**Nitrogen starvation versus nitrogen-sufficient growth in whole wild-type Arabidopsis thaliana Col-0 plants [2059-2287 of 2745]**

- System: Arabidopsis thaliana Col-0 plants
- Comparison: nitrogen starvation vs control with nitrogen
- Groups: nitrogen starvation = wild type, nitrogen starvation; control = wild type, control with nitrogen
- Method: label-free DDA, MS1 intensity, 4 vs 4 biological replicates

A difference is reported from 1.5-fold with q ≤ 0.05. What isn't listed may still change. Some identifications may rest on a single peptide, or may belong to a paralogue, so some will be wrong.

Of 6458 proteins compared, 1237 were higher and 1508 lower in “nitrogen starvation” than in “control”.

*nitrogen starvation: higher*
{"gene": "At1g03350", "accession": "AT1G03350", "name": "BSD domain-containing protein", "fold_change": "1.6x"}
{"gene": "At5g64250", "accession": "AT5G64250", "name": "Uncharacterized protein", "fold_change": "1.6x"}
{"gene": "VLN4", "accession": "O65570", "name": "Villin-4", "fold_change": "1.6x"}
{"gene": "AHP2", "accession": "Q9ZNV8", "name": "Histidine-containing phosphotransfer protein 2", "fold_change": "1.6x"}
{"gene": "NPC3", "accession": "Q9SRQ6", "name": "Non-specific phospholipase C3", "fold_change": "1.6x"}
{"gene": "PDC2", "accession": "Q9FFT4", "name": "Pyruvate decarboxylase 2", "fold_change": "1.6x"}
{"gene": "CYP40", "accession": "Q9C566", "name": "Peptidyl-prolyl cis-trans isomerase CYP40", "fold_change": "1.6x"}
{"gene": "FTB", "accession": "Q38920", "name": "Protein farnesyltransferase subunit beta", "fold_change": "1.6x"}
{"gene": "At5g25940", "accession": "AT5G25940", "name": "Nodulin-like protein", "fold_change": "1.6x"}
{"gene": "At5g20060", "accession": "AT5G20060", "name": "Alpha/beta-Hydrolases superfamily protein", "fold_change": "1.6x"}
{"gene": "At2g25910", "accession": "AT2G25910", "name": "3'-5' exonuclease domain-containing protein / K homology domain-containing protein / KH domain-containing protein", "fold_change": "1.6x"}
{"gene": "At1g29040", "accession": "AT1G29040", "name": "50S ribosomal protein L34", "fold_change": "1.6x"}
{"gene": "DIR13", "accession": "Q9T017", "name": "Dirigent protein 13", "fold_change": "1.6x"}
{"gene": "LTA3", "accession": "Q0WQF7", "name": "Dihydrolipoyllysine-residue acetyltransferase component 1 of pyruvate dehydrogenase complex, mitochondrial", "fold_change": "1.6x"}
{"gene": "NPF8.3", "accession": "P46032", "name": "Protein NRT1/ PTR FAMILY 8.3", "fold_change": "1.6x"}
{"gene": "PDC1", "accession": "O82647", "name": "Pyruvate decarboxylase 1", "fold_change": "1.6x"}
{"gene": "WIN2", "accession": "Q8RXV3", "name": "Probable protein phosphatase 2C 59", "fold_change": "1.6x"}
{"gene": "VTI11", "accession": "Q9SEL6", "name": "Vesicle transport v-SNARE 11", "fold_change": "1.6x"}
{"gene": "HPCA1", "accession": "Q8GZ99", "name": "Leucine-rich repeat receptor protein kinase HPCA1", "fold_change": "1.6x"}
{"gene": "SAHH1", "accession": "O23255", "name": "Adenosylhomocysteinase 1", "fold_change": "1.6x"}
{"gene": "IGMT5", "accession": "Q9SRD4", "name": "Indole glucosinolate O-methyltransferase 5", "fold_change": "1.6x"}
{"gene": "UPL1", "accession": "Q8GY23", "name": "E3 ubiquitin-protein ligase UPL1", "fold_change": "1.6x"}
{"gene": "ENODL14", "accession": "Q9SK27", "name": "Early nodulin-like protein 14", "fold_change": "1.6x"}
{"gene": "At1g07990", "accession": "AT1G07990", "name": "Uncharacterized protein At1g07990", "fold_change": "1.6x"}
{"gene": "GLX2-4", "accession": "Q8LDW8", "name": "Probable hydroxyacylglutathione hydrolase 2, chloroplastic", "fold_change": "1.6x"}
{"gene": "RNS2", "accession": "P42814", "name": "Ribonuclease 2", "fold_change": "1.6x"}
{"gene": "CASP", "accession": "Q9LS42", "name": "Protein CASP", "fold_change": "1.6x"}
{"gene": "At3g51250", "accession": "Q9SD22", "name": "Senescence/dehydration-associated protein At3g51250", "fold_change": "1.6x"}
{"gene": "CATHB2", "accession": "Q93VC9", "name": "Cathepsin B-like protease 2", "fold_change": "1.6x"}
{"gene": "GSTU16", "accession": "Q9XIF8", "name": "Glutathione S-transferase U16", "fold_change": "1.6x"}
{"gene": "PFP-ALPHA2", "accession": "Q9C9K3", "name": "Pyrophosphate--fructose 6-phosphate 1-phosphotransferase subunit alpha 2", "fold_change": "1.6x"}
{"gene": "RABA4A", "accession": "Q9FJN8", "name": "Ras-related protein RABA4a", "fold_change": "1.6x"}
{"gene": "At4g17260", "accession": "AT4G17260", "name": "L-lactate dehydrogenase", "fold_change": "1.6x"}
{"gene": "NMT2", "accession": "Q944H0", "name": "Phosphoethanolamine N-methyltransferase 2", "fold_change": "1.6x"}
{"gene": "RFS5", "accession": "Q9FND9", "name": "Probable galactinol--sucrose galactosyltransferase 5", "fold_change": "1.6x"}
{"gene": "PPDK", "accession": "O23404", "name": "Pyruvate, phosphate dikinase 1, chloroplastic", "fold_change": "1.6x"}
{"gene": "At1g27330", "accession": "AT1G27330", "name": "(thale cress) hypothetical protein", "fold_change": "1.6x"}
{"gene": "MES3", "accession": "O80477", "name": "Methylesterase 3", "fold_change": "1.6x"}
{"gene": "NIC1", "accession": "Q8S8F9", "name": "Nicotinamidase 1", "fold_change": "1.6x"}
{"gene": "At4g19880", "accession": "AT4G19880", "name": "Uncharacterized protein At4g19880", "fold_change": "1.6x"}
{"gene": "PPC1", "accession": "Q9MAH0", "name": "Phosphoenolpyruvate carboxylase 1", "fold_change": "1.6x"}
{"gene": "At4g31170", "accession": "AT4G31170", "name": "RAF-like MAPKKK 28", "fold_change": "1.6x"}
{"gene": "PLC2", "accession": "Q39033", "name": "Phosphoinositide phospholipase C 2", "fold_change": "1.6x"}
{"gene": "AT4G17720.1", "accession": "AT4G17720.1", "name": "INVOLVED IN rRNA PROCESSING 3, BPA1-Like 1", "fold_change": "1.6x"}
{"gene": "TUBB6", "accession": "P29514", "name": "Tubulin beta-6 chain", "fold_change": "1.6x"}
{"gene": "At5g16450", "accession": "Q9FFE0", "name": "Putative 4-hydroxy-4-methyl-2-oxoglutarate aldolase 2", "fold_change": "1.6x"}
{"gene": "PDIL1-3", "accession": "Q8VX13", "name": "Protein disulfide isomerase-like 1-3", "fold_change": "1.6x"}
{"gene": "KAI2", "accession": "Q9SZU7", "name": "Probable esterase KAI2", "fold_change": "1.6x"}
{"gene": "At2g44360", "accession": "AT2G44360", "name": "Ecotropic viral integration site protein", "fold_change": "1.6x"}
{"gene": "HGO", "accession": "Q9ZRA2", "name": "Homogentisate 1,2-dioxygenase", "fold_change": "1.6x"}
{"gene": "AHL19", "accession": "Q9SR17", "name": "AT-hook motif nuclear-localized protein 19", "fold_change": "1.6x"}
{"gene": "At2g40600", "accession": "AT2G40600", "name": "Appr-1-p processing enzyme family protein", "fold_change": "1.6x"}
{"gene": "SCPL11", "accession": "Q2V465", "name": "Serine carboxypeptidase-like 11", "fold_change": "1.6x"}
{"gene": "UGD2", "accession": "Q9LIA8", "name": "UDP-glucose 6-dehydrogenase 2", "fold_change": "1.6x"}
{"gene": "CDKB1-2", "accession": "Q2V419", "name": "Cyclin-dependent kinase B1-2", "fold_change": "1.6x"}
{"gene": "FIP1", "accession": "Q9SE96", "name": "GEM-like protein 1", "fold_change": "1.6x"}
{"gene": "At3g02650", "accession": "P0C896", "name": "Small ribosomal subunit protein mS80 (rPPR6)", "fold_change": "1.6x"}
{"gene": "ATG8A", "accession": "Q8LEM4", "name": "Autophagy-related protein 8a", "fold_change": "1.6x"}
{"gene": "VPS9A", "accession": "Q9LT31", "name": "Vacuolar protein sorting-associated protein 9A", "fold_change": "1.6x"}
{"gene": "PIRL9", "accession": "Q8VYG9", "name": "Plant intracellular Ras-group-related LRR protein 9", "fold_change": "1.6x"}
{"gene": "DELTA-OAT", "accession": "Q9FNK4", "name": "Ornithine aminotransferase, mitochondrial", "fold_change": "1.6x"}
{"gene": "IGPS", "accession": "P49572", "name": "Indole-3-glycerol phosphate synthase, chloroplastic", "fold_change": "1.6x"}
{"gene": "USP", "accession": "Q9C5I1", "name": "UDP-sugar pyrophosphorylase", "fold_change": "1.6x"}
{"gene": "MLP34", "accession": "Q9SSK7", "name": "MLP-like protein 34", "fold_change": "1.6x"}
{"gene": "AT3G54150.1", "accession": "AT3G54150.1", "name": "EXINE FORMATION DEFECTIVE", "fold_change": "1.6x"}
{"gene": "ARD4", "accession": "Q8H185", "name": "Acireductone dioxygenase 4", "fold_change": "1.6x"}
{"gene": "APA1", "accession": "O65390", "name": "Aspartic proteinase A1", "fold_change": "1.6x"}
{"gene": "EML", "accession": "Q9M9H3", "name": "Embryogenesis-like protein", "fold_change": "1.6x"}
{"gene": "CBSCBSPB1", "accession": "Q9FMV3", "name": "CBS domain-containing protein CBSCBSPB1", "fold_change": "1.6x"}
{"gene": "PAF2", "accession": "O23712", "name": "Proteasome subunit alpha type-1-B", "fold_change": "1.6x"}
{"gene": "PYL1", "accession": "Q8VZS8", "name": "Abscisic acid receptor PYL1", "fold_change": "1.6x"}
{"gene": "MUR1", "accession": "P93031", "name": "GDP-mannose 4,6 dehydratase 2", "fold_change": "1.6x"}
{"gene": "AXR1", "accession": "P42744", "name": "NEDD8-activating enzyme E1 regulatory subunit AXR1", "fold_change": "1.6x"}
{"gene": "AGD6", "accession": "Q9M354", "name": "Probable ADP-ribosylation factor GTPase-activating protein AGD6", "fold_change": "1.6x"}
{"gene": "AT3G58676.1", "accession": "AT3G58676.1", "name": "unknown protein", "fold_change": "1.6x"}
{"gene": "AGD8", "accession": "Q8H100", "name": "Probable ADP-ribosylation factor GTPase-activating protein AGD8", "fold_change": "1.6x"}
{"gene": "AT4G29260.1", "accession": "AT4G29260.1", "name": "Vegetative Storage Protein 3", "fold_change": "1.6x"}
{"gene": "YLS8", "accession": "Q9FE62", "name": "Thioredoxin-like protein YLS8", "fold_change": "1.6x"}
{"gene": "CYN", "accession": "O22683", "name": "Cyanate hydratase", "fold_change": "1.6x"}
{"gene": "VPS39", "accession": "Q8L5Y0", "name": "Vacuolar sorting protein 39", "fold_change": "1.6x"}
{"gene": "ALDH2B4", "accession": "Q9SU63", "name": "Aldehyde dehydrogenase family 2 member B4, mitochondrial", "fold_change": "1.6x"}
{"gene": "ANN2", "accession": "Q9XEE2", "name": "Annexin D2", "fold_change": "1.6x"}
{"gene": "RPL2-N", "accession": "P93311", "name": "Large ribosomal subunit protein uL2mz, N-terminal part", "fold_change": "1.6x"}
{"gene": "At1g35780", "accession": "AT1G35780", "name": "N-lysine methyltransferase", "fold_change": "1.6x"}
{"gene": "At3g24170", "accession": "P48641", "name": "Glutathione reductase, cytosolic", "fold_change": "1.6x"}
{"gene": "TIC32", "accession": "A2RVM0", "name": "Short-chain dehydrogenase TIC 32, chloroplastic", "fold_change": "1.6x"}
{"gene": "CRT2", "accession": "Q38858", "name": "Calreticulin-2", "fold_change": "1.6x"}
{"gene": "At3g47590", "accession": "AT3G47590", "name": "Alpha/beta-Hydrolases superfamily protein", "fold_change": "1.6x"}
{"gene": "RAP74", "accession": "Q9SU25", "name": "Transcription initiation factor IIF subunit alpha", "fold_change": "1.6x"}
{"gene": "PRT6", "accession": "F4KCC2", "name": "E3 ubiquitin-protein ligase PRT6", "fold_change": "1.6x"}
{"gene": "At3g05900", "accession": "AT3G05900", "name": "Uncharacterized protein", "fold_change": "1.6x"}
{"gene": "RLK902", "accession": "Q9LVI6", "name": "Probable inactive receptor kinase RLK902", "fold_change": "1.6x"}
{"gene": "UMK1", "accession": "Q8VY84", "name": "Probable UMP-CMP kinase 1", "fold_change": "1.6x"}
{"gene": "SPS3", "accession": "Q5HZ00", "name": "Solanesyl diphosphate synthase 3, chloroplastic/mitochondrial", "fold_change": "1.6x"}
{"gene": "NRPB1", "accession": "P18616", "name": "DNA-directed RNA polymerase II subunit RPB1", "fold_change": "1.6x"}
{"gene": "PFK7", "accession": "Q9C5J7", "name": "ATP-dependent 6-phosphofructokinase 7", "fold_change": "1.6x"}
{"gene": "PUX3", "accession": "Q9SUG6", "name": "Plant UBX domain-containing protein 3", "fold_change": "1.6x"}
{"gene": "At1g55450", "accession": "AT1G55450", "name": "S-adenosyl-L-methionine-dependent methyltransferases superfamily protein", "fold_change": "1.6x"}
{"gene": "EYA", "accession": "O82162", "name": "Protein phosphatase EYA", "fold_change": "1.6x"}
{"gene": "MPK6", "accession": "Q39026", "name": "Mitogen-activated protein kinase 6", "fold_change": "1.6x"}
{"gene": "D2HGDH", "accession": "O23240", "name": "D-2-hydroxyglutarate dehydrogenase, mitochondrial", "fold_change": "1.6x"}
{"gene": "ACLA-3", "accession": "O80526", "name": "ATP-citrate synthase alpha chain protein 3", "fold_change": "1.6x"}
{"gene": "At5g39570", "accession": "Q9FKA5", "name": "Uncharacterized protein At5g39570", "fold_change": "1.6x"}
{"gene": "GSTU27", "accession": "Q9LZG7", "name": "Glutathione S-transferase U27", "fold_change": "1.6x"}
{"gene": "SEC13B", "accession": "O64740", "name": "Protein transport protein SEC13 homolog B", "fold_change": "1.6x"}
{"gene": "TOM2AH2", "accession": "Q93XY5", "name": "Tetraspanin-18", "fold_change": "1.6x"}
{"gene": "TRS130", "accession": "F4K0C4", "name": "Trafficking protein particle complex II-specific subunit 130 homolog", "fold_change": "1.6x"}
{"gene": "VPS36", "accession": "Q9FF81", "name": "Vacuolar protein sorting-associated protein 36", "fold_change": "1.6x"}
{"gene": "MTERF6", "accession": "Q9SZL6", "name": "Transcription termination factor MTERF6, chloroplastic/mitochondrial", "fold_change": "1.6x"}
{"gene": "FHY", "accession": "Q84MD8", "name": "Bifunctional riboflavin kinase/FMN phosphatase", "fold_change": "1.6x"}
{"gene": "At5g11810", "accession": "AT5G11810", "name": "Uncharacterized protein", "fold_change": "1.6x"}
{"gene": "GBF1", "accession": "P42774", "name": "G-box-binding factor 1", "fold_change": "1.6x"}
{"gene": "At1g44820", "accession": "AT1G44820", "name": "At1g44820", "fold_change": "1.6x"}
{"gene": "At1g03120", "accession": "Q9SA57", "name": "Late embryogenesis abundant protein 3", "fold_change": "1.6x"}

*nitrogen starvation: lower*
{"gene_name": "GALT3", "accession": "Q9ASW1", "protein": "Hydroxyproline O-galactosyltransferase GALT3", "fold_change": "2.1x"}
{"gene_name": "MFP2", "accession": "Q9ZPI5", "protein": "Peroxisomal fatty acid beta-oxidation multifunctional protein MFP2", "fold_change": "2.1x"}
{"gene_name": "IQD32", "accession": "Q9FXI5", "protein": "Protein IQ-DOMAIN 32", "fold_change": "2.1x"}
{"gene_name": "PSBR", "accession": "P27202", "protein": "Photosystem II 10 kDa polypeptide, chloroplastic", "fold_change": "2.1x"}
{"gene_name": "At1g22430", "accession": "Q9SK86", "protein": "Alcohol dehydrogenase-like 1", "fold_change": "2.1x"}
{"gene_name": "OVA5", "accession": "Q9LJE2", "protein": "Lysine--tRNA ligase, chloroplastic/mitochondrial", "fold_change": "2.1x"}
{"gene_name": "At5g63280", "accession": "AT5G63280", "protein": "(thale cress) hypothetical protein", "fold_change": "2.1x"}
{"gene_name": "At4g39970", "accession": "Q680K2", "protein": "Haloacid dehalogenase-like hydrolase domain-containing protein At4g39970", "fold_change": "2.1x"}
{"gene_name": "CRWN3", "accession": "Q9CA42", "protein": "Protein CROWDED NUCLEI 3", "fold_change": "2.1x"}
{"gene_name": "SDN3", "accession": "Q8RXK2", "protein": "Small RNA degrading nuclease 3", "fold_change": "2.1x"}
{"gene_name": "NOP5-2", "accession": "Q9MAB3", "protein": "Probable nucleolar protein 5-2", "fold_change": "2.1x"}
{"gene_name": "GLU1", "accession": "Q9ZNZ7", "protein": "Ferredoxin-dependent glutamate synthase 1, chloroplastic/mitochondrial", "fold_change": "2.1x"}
{"gene_name": "At5g01750", "accession": "Q9LZX1", "protein": "Protein LURP-one-related 15", "fold_change": "2.1x"}
{"gene_name": "ECT2", "accession": "Q9LJE5", "protein": "YTH domain-containing protein ECT2", "fold_change": "2.1x"}
{"gene_name": "At5g52190", "accession": "AT5G52190", "protein": "At5g52190", "fold_change": "2.1x"}
{"gene_name": "HRD3A", "accession": "Q9LM25", "protein": "ERAD-associated E3 ubiquitin-protein ligase component HRD3A", "fold_change": "2.1x"}
{"gene_name": "AOR", "accession": "Q9ZUC1", "protein": "NADPH-dependent alkenal/one oxidoreductase, chloroplastic", "fold_change": "2.1x"}
{"gene_name": "EDD1", "accession": "Q8L785", "protein": "Glycine--tRNA ligase, chloroplastic/mitochondrial 2", "fold_change": "2.1x"}
{"gene_name": "REIL2", "accession": "Q9ZQ18", "protein": "Cytoplasmic 60S subunit biogenesis factor REI1 homolog 2", "fold_change": "2.1x"}
{"gene_name": "LFNR2", "accession": "Q8W493", "protein": "Ferredoxin--NADP reductase, leaf isozyme 2, chloroplastic", "fold_change": "2.1x"}
{"gene_name": "RPL36C", "accession": "Q9LZ57", "protein": "Large ribosomal subunit protein eL36x", "fold_change": "2x"}
{"gene_name": "CFBP1", "accession": "P25851", "protein": "Fructose-1,6-bisphosphatase 1, chloroplastic", "fold_change": "2x"}
{"gene_name": "At5g48680", "accession": "AT5G48680", "protein": "At5g48680", "fold_change": "2x"}
{"gene_name": "psaD1", "accession": "Q9S7H1", "protein": "Photosystem I reaction center subunit II-1, chloroplastic", "fold_change": "2x"}
{"gene_name": "At4g18810", "accession": "AT4G18810", "protein": "NAD(P)-binding Rossmann-fold superfamily protein", "fold_change": "2x"}
{"gene_name": "MDN1", "accession": "A0A1P8AUY4", "protein": "Midasin", "fold_change": "2x"}
{"gene_name": "At1g21080", "accession": "AT1G21080", "protein": "At1g21080/T22I11_9", "fold_change": "2x"}
{"gene_name": "LPA3", "accession": "Q8H0W0", "protein": "Protein LPA3", "fold_change": "2x"}
{"gene_name": "WAV2", "accession": "Q8RXP6", "protein": "Alpha/beta hydrolase domain-containing protein WAV2", "fold_change": "2x"}
{"gene_name": "RPL28C", "accession": "Q9M0E2", "protein": "Large ribosomal subunit protein eL28y", "fold_change": "2x"}
{"gene_name": "At2g35605", "accession": "AT2G35605", "protein": "(thale cress) hypothetical protein", "fold_change": "2x"}
{"gene_name": "RIBA1", "accession": "P47924", "protein": "Bifunctional riboflavin biosynthesis protein RIBA 1, chloroplastic", "fold_change": "2x"}
{"gene_name": "ELC", "accession": "Q9LHG8", "protein": "Protein ELC", "fold_change": "2x"}
{"gene_name": "At3g55240", "accession": "AT3G55240", "protein": "Uncharacterized protein At3g55240", "fold_change": "2x"}
{"gene_name": "DEK4", "accession": "F4K4Y5", "protein": "DEK domain-containing chromatin-associated protein 4", "fold_change": "2x"}
{"gene_name": "At3g17300", "accession": "AT3G17300", "protein": "(thale cress) hypothetical protein", "fold_change": "2x"}
{"gene_name": "AT3G61820.1", "accession": "AT3G61820.1", "protein": "", "fold_change": "2x"}
{"gene_name": "GRP3S", "accession": "Q9ZSJ6", "protein": "Glycine-rich protein 3 short isoform", "fold_change": "2x"}
{"gene_name": "APR2", "accession": "P92981", "protein": "5'-adenylylsulfate reductase 2, chloroplastic", "fold_change": "2x"}
{"gene_name": "At5g19370", "accession": "Q93WI0", "protein": "Rhodanese-like/PpiC domain-containing protein 12, chloroplastic", "fold_change": "2x"}
{"gene_name": "GPX1", "accession": "P52032", "protein": "Phospholipid hydroperoxide glutathione peroxidase 1, chloroplastic", "fold_change": "2x"}
{"gene_name": "At5g27670", "accession": "Q94F49", "protein": "Probable histone H2A.5", "fold_change": "2x"}
{"gene_name": "RPE", "accession": "Q9SAU2", "protein": "Ribulose-5-phosphate-3-epimerase, chloroplastic", "fold_change": "2x"}
{"gene_name": "SDRA", "accession": "Q9S9W2", "protein": "Short-chain dehydrogenase/reductase SDRA", "fold_change": "2x"}
{"gene_name": "RPP2C", "accession": "Q9LH85", "protein": "Large ribosomal subunit protein P2x", "fold_change": "2x"}
{"gene_name": "TGD3", "accession": "Q9AT00", "protein": "Protein TRIGALACTOSYLDIACYLGLYCEROL 3, chloroplastic", "fold_change": "2x"}
{"gene_name": "TUFA", "accession": "P17745", "protein": "Elongation factor Tu, chloroplastic", "fold_change": "2x"}
{"gene_name": "ISPF", "accession": "Q9CAK8", "protein": "2-C-methyl-D-erythritol 2,4-cyclodiphosphate synthase, chloroplastic", "fold_change": "2x"}
{"gene_name": "NRPB7", "accession": "P38421", "protein": "DNA-directed RNA polymerase II subunit 7", "fold_change": "2x"}
{"gene_name": "AIM1", "accession": "Q9ZPI6", "protein": "Peroxisomal fatty acid beta-oxidation multifunctional protein AIM1", "fold_change": "2x"}
{"gene_name": "PU1", "accession": "Q8GTR4", "protein": "Pullulanase 1, chloroplastic", "fold_change": "2x"}
{"gene_name": "LFNR1", "accession": "Q9FKW6", "protein": "Ferredoxin--NADP reductase, leaf isozyme 1, chloroplastic", "fold_change": "2x"}
{"gene_name": "At3g15360", "accession": "Q9SEU6", "protein": "Thioredoxin M4, chloroplastic", "fold_change": "2x"}
{"gene_name": "ATAB2", "accession": "Q9SFB3", "protein": "Protein TAB2 homolog, chloroplastic", "fold_change": "2x"}
{"gene_name": "AT5G03880.1", "accession": "AT5G03880.1", "protein": "", "fold_change": "2x"}
{"gene_name": "AT1G66410.1", "accession": "AT1G66410.1", "protein": "calmodulin 4, CALMODULIN 4", "fold_change": "2x"}
{"gene_name": "LHCB2.4", "accession": "Q9XF87", "protein": "Chlorophyll a-b binding protein 2.4, chloroplastic", "fold_change": "2x"}
{"gene_name": "At1g27090", "accession": "AT1G27090", "protein": "(thale cress) hypothetical protein", "fold_change": "2x"}
{"gene_name": "At5g20950", "accession": "AT5G20950", "protein": "Beta-D-glucan exohydrolase-like protein", "fold_change": "2x"}
{"gene_name": "ILA", "accession": "F4I893", "protein": "Protein ILITYHIA", "fold_change": "2x"}
{"gene_name": "TOC159", "accession": "O81283", "protein": "Translocase of chloroplast 159, chloroplastic", "fold_change": "2x"}
{"gene_name": "PSB27-1", "accession": "Q9LR64", "protein": "Photosystem II repair protein PSB27-H1, chloroplastic", "fold_change": "2x"}
{"gene_name": "SE", "accession": "Q9ZVD0", "protein": "Serrate RNA effector molecule", "fold_change": "2x"}
{"gene_name": "PUB58", "accession": "Q9SGT2", "protein": "Putative U-box domain-containing protein 58", "fold_change": "2x"}
{"gene_name": "SYCO", "accession": "F4IPY2", "protein": "Cysteine--tRNA ligase, chloroplastic/mitochondrial", "fold_change": "2x"}
{"gene_name": "RNR2A", "accession": "P50651", "protein": "Ribonucleoside-diphosphate reductase small chain A", "fold_change": "2x"}
{"gene_name": "RPS17A", "accession": "P49205", "protein": "Small ribosomal subunit protein eS17z", "fold_change": "2x"}
{"gene_name": "At1g62850", "accession": "AT1G62850", "protein": "Class I peptide chain release factor", "fold_change": "2x"}
{"gene_name": "psaA", "accession": "P56766", "protein": "Photosystem I P700 chlorophyll a apoprotein A1", "fold_change": "2x"}
{"gene_name": "rps12-A", "accession": "P62126", "protein": "Small ribosomal subunit protein uS12cz/uS12cy", "fold_change": "2x"}
{"gene_name": "RPS31", "accession": "O80439", "protein": "Small ribosomal subunit protein bTHXc", "fold_change": "2x"}
{"gene_name": "PDX2", "accession": "Q8LAD0", "protein": "Probable pyridoxal 5'-phosphate synthase subunit PDX2", "fold_change": "2x"}
{"gene_name": "At2g25730", "accession": "AT2G25730", "protein": "Zinc finger FYVE domain protein", "fold_change": "2x"}
{"gene_name": "ATP1", "accession": "Q9LU63", "protein": "Probable pterin-4-alpha-carbinolamine dehydratase, chloroplastic", "fold_change": "2x"}
{"gene_name": "VIK", "accession": "Q9XI87", "protein": "Serine/threonine-protein kinase VIK", "fold_change": "2x"}
{"gene_name": "At3g16670", "accession": "AT3G16670", "protein": "AT3g16670/MGL6_12", "fold_change": "2x"}
{"gene_name": "At5g66720", "accession": "Q9LVQ8", "protein": "Probable protein phosphatase 2C 80", "fold_change": "2x"}
{"gene_name": "RABA2A", "accession": "O04486", "protein": "Ras-related protein RABA2a", "fold_change": "2x"}
{"gene_name": "At2g31240", "accession": "AT2G31240", "protein": "Putative kinesin light chain", "fold_change": "2x"}
{"gene_name": "AT5G47860.1", "accession": "AT5G47860.1", "protein": "", "fold_change": "2x"}
{"gene_name": "CHR11", "accession": "Q8RWY3", "protein": "ISWI chromatin-remodeling complex ATPase CHR11", "fold_change": "2x"}
{"gene_name": "EIF(ISO)4G2", "accession": "O82233", "protein": "Eukaryotic translation initiation factor isoform 4G-2", "fold_change": "2x"}
{"gene_name": "At3g62530", "accession": "AT3G62530", "protein": "Uncharacterized protein At3g62530", "fold_change": "2x"}
{"gene_name": "PFP-BETA2", "accession": "F4JGR5", "protein": "Pyrophosphate--fructose 6-phosphate 1-phosphotransferase subunit beta 2", "fold_change": "1.9x"}
{"gene_name": "RPL34", "accession": "Q9LP37", "protein": "Large ribosomal subunit protein bL34c", "fold_change": "1.9x"}
{"gene_name": "TOC75-3", "accession": "Q9STE8", "protein": "Protein TOC75-3, chloroplastic", "fold_change": "1.9x"}
{"gene_name": "At3g02730", "accession": "Q9XFH8", "protein": "Thioredoxin F1, chloroplastic", "fold_change": "1.9x"}
{"gene_name": "PPD3", "accession": "Q9S720", "protein": "PsbP domain-containing protein 3, chloroplastic", "fold_change": "1.9x"}
{"gene_name": "At2g23390", "accession": "AT2G23390", "protein": "Uncharacterized protein", "fold_change": "1.9x"}
{"gene_name": "At1g07360", "accession": "Q9LNV5", "protein": "Zinc finger CCCH domain-containing protein 4", "fold_change": "1.9x"}
{"gene_name": "GAPA2", "accession": "Q9LPW0", "protein": "Glyceraldehyde-3-phosphate dehydrogenase GAPA2, chloroplastic", "fold_change": "1.9x"}
{"gene_name": "CYP95", "accession": "Q8RWY7", "protein": "Peptidyl-prolyl cis-trans isomerase CYP95", "fold_change": "1.9x"}
{"gene_name": "LIP1", "accession": "Q9ZWT1", "protein": "Lipoyl synthase, mitochondrial", "fold_change": "1.9x"}
{"gene_name": "MOS4", "accession": "Q949S9", "protein": "Pre-mRNA-splicing factor SPF27 homolog", "fold_change": "1.9x"}
{"gene_name": "psbF", "accession": "P62095", "protein": "Cytochrome b559 subunit beta", "fold_change": "1.9x"}
{"gene_name": "ISPE", "accession": "O81014", "protein": "4-diphosphocytidyl-2-C-methyl-D-erythritol kinase, chloroplastic", "fold_change": "1.9x"}
{"gene_name": "At1g52510", "accession": "AT1G52510", "protein": "(thale cress) hypothetical protein", "fold_change": "1.9x"}
{"gene_name": "RZ1A", "accession": "Q9LIN3", "protein": "Glycine-rich RNA-binding protein RZ1A", "fold_change": "1.9x"}
{"gene_name": "WHY3", "accession": "Q66GR6", "protein": "Single-stranded DNA-binding protein WHY3, chloroplastic", "fold_change": "1.9x"}
{"gene_name": "RPL9", "accession": "P25864", "protein": "Large ribosomal subunit protein bL9c", "fold_change": "1.9x"}
{"gene_name": "SMC1", "accession": "Q6Q1P4", "protein": "Structural maintenance of chromosomes protein 1", "fold_change": "1.9x"}
{"gene_name": "TIC40", "accession": "Q9FMD5", "protein": "Protein TIC 40, chloroplastic", "fold_change": "1.9x"}
{"gene_name": "RPS20", "accession": "Q9ASV6", "protein": "Small ribosomal subunit protein bS20c", "fold_change": "1.9x"}
{"gene_name": "At1g47640", "accession": "AT1G47640", "protein": "BOS complex subunit TMEM147", "fold_change": "1.9x"}
{"gene_name": "At4g10480", "accession": "Q9SZY1", "protein": "Nascent polypeptide-associated complex subunit alpha-like protein 4", "fold_change": "1.9x"}
{"gene_name": "RPS23A", "accession": "Q9SF35", "protein": "Small ribosomal subunit protein uS12z", "fold_change": "1.9x"}
{"gene_name": "At5g38640", "accession": "AT5G38640", "protein": "Translation initiation factor eIF2B subunit delta", "fold_change": "1.9x"}
{"gene_name": "PER45", "accession": "Q96522", "protein": "Peroxidase 45", "fold_change": "1.9x"}
{"gene_name": "SBT4.12", "accession": "Q8L7D2", "protein": "Subtilisin-like protease SBT4.12", "fold_change": "1.9x"}
{"gene_name": "At5g46070", "accession": "AT5G46070", "protein": "GUANYLATE-BINDING PROTEIN-LIKE 3", "fold_change": "1.9x"}
{"gene_name": "At5g11340", "accession": "AT5G11340", "protein": "N-terminal acetyltransferase 50", "fold_change": "1.9x"}
{"gene_name": "RPL18A1", "accession": "Q8L9S1", "protein": "Large ribosomal subunit protein eL20z", "fold_change": "1.9x"}
{"gene_name": "BAM3", "accession": "O23553", "protein": "Beta-amylase 3, chloroplastic", "fold_change": "1.9x"}
{"gene_name": "TPS8", "accession": "Q0WUI9", "protein": "Probable alpha,alpha-trehalose-phosphate synthase [UDP-forming] 8", "fold_change": "1.9x"}
{"gene_name": "HMGB2", "accession": "O49596", "protein": "High mobility group B protein 2", "fold_change": "1.9x"}